# Os01g0219000 protein (Os01g0219000) in Oryza sativa

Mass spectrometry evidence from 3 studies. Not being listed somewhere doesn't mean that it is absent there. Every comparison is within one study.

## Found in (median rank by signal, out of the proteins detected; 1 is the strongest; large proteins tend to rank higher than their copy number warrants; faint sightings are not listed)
cultured cells: rank 1100 of 1900 (1 study)
leaf: rank 3400 of 7700 (2 studies, 3200 to 3700)

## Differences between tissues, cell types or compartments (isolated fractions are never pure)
seed vs leaf — Oryza sativa — 2.1x lower (n=3)